# ANXA11 (Annexin), Canis lupus

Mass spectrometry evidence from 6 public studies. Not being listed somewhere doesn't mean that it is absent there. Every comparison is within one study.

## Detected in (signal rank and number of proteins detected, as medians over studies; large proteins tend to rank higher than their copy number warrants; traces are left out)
• mammary tumor [#230 of 2000 (1 study)]
• SI-6 cells (Canis lupus familiaris with Influenza A virus) [#250 of 1300 (1 study)]
• MDCK cells (Canis lupus familiaris with Influenza A virus) [#260 of 1300 (1 study)]

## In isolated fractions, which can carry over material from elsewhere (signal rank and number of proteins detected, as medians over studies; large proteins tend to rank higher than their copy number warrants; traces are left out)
• dog uterine stromal cells, extracellular vesicles [#35 of 2200 (1 study)]
• cerebrospinal fluid, extracellular vesicles [#170 of 1300 (1 study)]
• cecum, mucus [#250 of 2700 (1 study)]
• cerebrospinal fluid, SEC fraction 4 [#170 of 1100 (1 study)]
• distal colon, mucus [#310 of 3600 (1 study)]
• proximal colon, mucus [#400 of 3200 (1 study)]
• ileum, mucus [#400 of 3100 (1 study)]
• cerebrospinal fluid, SEC fraction 5 [#340 of 1200 (1 study)]
• duodenum, mucus [#590 of 3300 (1 study)]
• jejunum, mucus [#610 of 3500 (1 study)]

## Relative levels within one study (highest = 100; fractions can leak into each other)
• fractions of cerebrospinal fluid: extracellular vesicles 100, SEC fraction 4 89, SEC fraction 5 19, depleted of abundant proteins 6, down to whole 2

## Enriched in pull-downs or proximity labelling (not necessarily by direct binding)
• streptavidin pull-downs of APEX2 proximity-labelled proteins from MDCK-II cells | Pals1-APEX2-EGFP with H2O2 (0 min) vs no-peroxide control | 25-fold (n=3)
• streptavidin pull-downs of APEX2 proximity-labelled proteins from MDCK-II cells | Pals1-APEX2-EGFP (0 min) vs NES-APEX2 control | 9.7-fold (n=4)

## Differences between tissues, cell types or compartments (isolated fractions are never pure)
• pooled cerebrospinal fluid from dogs | SEC fraction 3 (EV-enriched) vs intact CSF | 46-fold higher (n=3)
• pooled cerebrospinal fluid from dogs | SEC fraction 3 vs SEC fraction 5 | 3.8-fold higher (n=3)